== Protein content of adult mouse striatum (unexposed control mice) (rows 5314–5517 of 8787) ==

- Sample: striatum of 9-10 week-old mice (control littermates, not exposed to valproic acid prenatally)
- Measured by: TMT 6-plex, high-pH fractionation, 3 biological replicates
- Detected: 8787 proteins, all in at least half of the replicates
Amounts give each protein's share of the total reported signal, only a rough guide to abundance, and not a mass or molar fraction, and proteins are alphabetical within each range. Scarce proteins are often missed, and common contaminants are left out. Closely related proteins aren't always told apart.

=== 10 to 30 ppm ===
Adgrg1; Adpgk; Amdhd2; Ankh; Ano6; Anp32b; Arb2a; Arl15; Armcx2; Atp11b; Azi2; Bace1; Bcl2l2; Birc2; Bola2; C1qa; C1qtnf4.
Cacna1h; Camk2n2; Cck; Cd59a; Cdh12; Cdh5; Cdh7; Cdk9; Cep135; Chn2; Chrna4; Clstn2; Col1a1; Col1a2; Col4a1; Cox15; Ddr1.
Ddx10; Def8; Deptor; Dffa; Dicer1; Dkk3; Dnttip2; Doc2b; Dsp; Eef1akmt1; Eif2d; Eif5a2; Entrep2; Epha6; Ephx4; Exosc9; Ext2.
Fam107a; Fam193a; Fbxo31; Fdx2; Fem1b; Fip1l1; Flrt1; Fnbp4; Fntb; Frg1; Frmpd1; Fxyd6; Gamt; Gba1; Gcat; Gosr2; Gpld1.
Gpr37; Grtp1; Gtpbp3; H2-D1; H3c1; Hist1h2af; Homer2; Htatip2; Ids; Igfbp4; Ints12; Ints5; Jmjd1c; Kcna5; Kifc3; Kxd1; Kyat1.
Lhpp; Lratd1; Lrfn2; Lsm2; Lysmd2; Lztr1; Magt1; Mapkapk5; Mcm3ap; Mcmbp; Med6; Mef2a; Memo1; Mfge8; Minpp1; Moxd1; Mrpl20.
Mrps18b; Mt1; Mtco1; Mthfr; Mtif3; Nat8f1; Nelfb; Nenf; Nfic; Nol3; Nosip; Nprl2; Nr2f6; Ntpcr; Oxa1l; Oxsm; P0C913 (Overexpressed in colon carcinoma 1 protein homolog).
Pcbd2; Pdyn; Pggt1b; Phyh; Pigk; Pkn2; Plxdc1; Pofut2; Pon2; Ppfibp1; Ppp1cc; Prelid3a; Prorp; Prpf38a; Ptdss2; Ptgds; Ptrhd1.
Pym1; Qtrt1; Rab2b; Rassf2; Rcan1; Rims3; Riok3; Rnf213; Rnf34; Rrm1; Rsrc2; Rtn4rl1; Sap30l; Sar1a; Sdhaf2; Sdhaf3; Sec61b.
Secisbp2l; Selenom; Sf3a2; Slain1; Slc12a9; Slc22a3; Slc6a6; Smarcad1; Smpd1; Smurf2; Sox8; Srebf2; Stk10; Stn1; Sugct; Sybu; Tasor.
Tbc1d1; Tbc1d2b; Tm7sf2; Tma7; Tmed5; Tmem109; Tnip1; Tpmt; Traf3ip1; Traf7; Trhde; Trmt1l; Tspan14; Tspan6; Tsr1; Ttc33; Ttll7.
Txnl4a; Ube2e2; Uri1; Usp38; Utp4; Vps25; Vps37c; Wasf3; Washc3; Wdr12; Wdtc1; Xkr7; Xrcc4; Ythdf2; Zdhhc14; Zhx2; Zmiz2.